# Lipid species in blood plasma of healthy human volunteers, negative-ion LC-MS (1 to 198 of 397)

Blood plasma was collected from healthy volunteers who served as controls in a study of Alport syndrome and diabetic kidney disease. Lipids were extracted with methanol/MTBE/chloroform and measured by reversed-phase LC-QTOF in negative ion mode, which favours acidic lipids and free fatty acids.

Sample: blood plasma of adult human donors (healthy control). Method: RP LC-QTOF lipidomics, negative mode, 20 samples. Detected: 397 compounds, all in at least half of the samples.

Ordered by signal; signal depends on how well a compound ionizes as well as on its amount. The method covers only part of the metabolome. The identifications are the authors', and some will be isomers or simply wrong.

rank,name
1,FA 18:1
2,HexCer 18:1;O2/24:0
3,PC 16:0_20:4
4,SM 40:3
5,SM 18:2_24:1
6,HexCer 20:2;O2/22:0
7,Cer 18:1;O2/24:0
8,Cer 18:0;O2/24:1
9,SM 18:2_22:1
10,SM 18:2/24:2
11,FA 18:0
12,FA 16:0
13,HexCer 18:1;O2/22:0
14,SM 18:1;O2/22:1
15,PC O-37:1
16,SM 18:1;O2/16:0
17,SM 18:2_22:0
18,PC O-22:2_20:4
19,FA 18:2
20,Cer 18:1;O2/24:1
21,Cer 18:2;O2/24:0
22,DG 18:0_18:2
23,SM 18:1;O2/22:0
24,SM 18:0_20:0
25,Cer 18:0/24:0
26,SM 16:1_22:0
27,Cer 18:1;O2/22:0
28,Cer 18:1;O2/23:0
29,Cer 18:0;O2/22:0
30,SM 18:1;O2/24:1
31,LPC 16:0
32,PC 16:0/18:2
33,DG 16:0_18:1
34,Cer 18:1;O2/26:1
35,PC O-42:7
36,PC 17:0_22:6
37,PC 16:0_20:3
38,PC 18:0_18:2
39,PC 18:1_15:1;O
40,DG 18:1_18:2
41,PC 18:0/18:1
42,HexCer 18:1;O2/23:0
43,PI 18:0_20:4
44,PC 18:1_18:2
45,LPC 18:2
46,SM 18:1;O2/20:0
47,SM 18:0_22:0
48,DG 18:1_18:1
49,Cer 19:1;O2/24:0
50,Cer 18:1;O2/25:0
51,PC 16:0_22:5
52,PC O-38:5
53,PC 18:1_20:4
54,FAHFA 16:0_18:2
55,PC O-41:11
56,SM 18:1;O2/24:0
57,PI 18:0_18:1
58,DG 16:0_20:3
59,PC 42:4
60,DG 16:0_18:2
61,LPC 18:0
62,PC O-40:5
63,LPC 18:1
64,PS 22:0_18:2
65,LPC 20:4
66,Cer 18:1;O2/23:1
67,Cer 18:2;O2/22:0
68,Cer 18:1;O2/22:1
69,PC O-22:1/20:4
70,Cer 18:2;O2/23:0
71,Cer 18:1;O2/25:1
72,PC 18:0_20:4
73,SM 18:1_21:0
74,PC 18:0/20:3
75,PC 18:2_20:1
76,SM 16:1_23:0
77,PS 40:3
78,PC 18:1_16:0;3O
79,SM 16:0_26:4
80,SM 18:2_20:0
81,SM 18:1;O2/18:0
82,Cer 18:0;O2/25:0
83,PC O-36:4
84,PC O-38:6
85,PC 18:0_18:4
86,Cer 20:1;O2/24:0
87,PC O-47:12
88,Cer 18:1;O2/20:0
89,SM 18:1_23:0
90,PI 18:0_18:2
91,PC 15:0_18:2
92,PC 18:0_20:1
93,SM 18:2_16:0
94,SM 19:1_18:0
95,PS 24:0_18:2
96,PC O-35:3
97,PC O-44:6
98,SM 18:1;O2/26:1
99,PC O-18:0/20:3
100,PC 40:3
101,PE O-18:2_20:4 or PE P-18:1_20:4
102,SM 18:2_18:0
103,PC O-18:0_18:2
104,PE O-20:1_20:4 or PE P-20:0_20:4
105,Cer 18:0/23:0
106,SM 18:1;O2/18:1
107,SM 18:2_20:1
108,FA 16:1
109,PC 20:0_20:2
110,PI 18:0_20:3
111,DG 16:1_18:1
112,PC O-36:2
113,SM 18:2_23:0
114,PC O-46:8
115,PC 16:0_18:3
116,SM 19:1_22:1
117,PC O-34:0
118,PC 18:0_16:3
119,PC O-41:10
120,FA 20:4
121,PE O-42:6
122,SM 18:0_16:0
123,SM 18:0_14:0
124,PC 18:1_18:1
125,PC O-40:6
126,SM 41:3;O2
127,PC 16:0_22:4
128,PC 18:0/22:5
129,PC O-18:1_18:2
130,PC O-39:7
131,SM 18:1_14:0
132,PC O-18:0_20:4
133,PE O-18:2_22:6 or PE P-18:1_22:6
134,PE O-42:7
135,PC 18:0/18:0
136,PC O-22:0_20:4
137,DG 18:1_20:3
138,LPC 20:3
139,PE 18:0_20:4
140,PC 18:0_18:1;3O
141,PC 16:0_24:4
142,PC O-24:1_22:6
143,SM 18:1_25:0
144,FA 24:0
145,PC 16:0_22:6
146,SM 18:2/25:0
147,PI 18:1_18:1
148,Cer 20:0/24:0
149,PS 18:2_21:2
150,PC 18:0_18:0;O3
151,PE O-18:1_18:1 or PE P-18:0_18:1
152,DG 18:0_20:4
153,PC O-36:1
154,PC 18:0_22:4
155,PC O-36:5
156,PE O-20:1_22:5 or PE P-20:0_22:5
157,PE O-41:6
158,DG 18:1_20:4
159,DG 16:0_22:5
160,PC 39:4
161,PC 13:0_22:6
162,PC O-18:1_18:1
163,PC O-24:1_20:4
164,Cer 18:1;O2/16:0
165,SM 18:0_24:1
166,PC 18:1_20:3
167,PI 18:0_22:6
168,SM 18:0_18:0
169,PC 18:2_16:0;3O
170,PS 21:2_20:4
171,PC O-16:0/20:4
172,PS 16:0_18:0
173,LPC 22:6
174,PE 18:0_18:2
175,PC 18:2_20:4
176,PC O-16:0/18:2
177,PC 18:2_18:2
178,PC O-16:1_18:2
179,PC 17:0_18:2
180,PC O-36:6
181,FA 14:0
182,PC O-18:1_16:0;3O
183,PC 18:1_22:5
184,PC 18:1_22:6
185,Cer 22:0/24:0
186,SM 18:1_15:0
187,PC O-16:1_22:5
188,PC O-20:1_20:4
189,PE 18:0_18:1
190,PE O-18:1_20:3
191,PC O-44:4
192,PI 16:0_18:1
193,PE O-38:6
194,PE 18:1_20:4
195,PE O-18:1_22:5 or PE P-18:0_22:5
196,PC O-18:1_20:4
197,PC O-36:3
198,PE 16:0_20:4

Sphingomyelins, ceramides, hexosylceramides and free fatty acids (FA 18:1, FA 18:0, FA 16:0) rank high, alongside abundant phosphatidylcholines. Eicosanoids and other oxylipins are detected but sit near the bottom, and their annotation from full-scan data is tentative.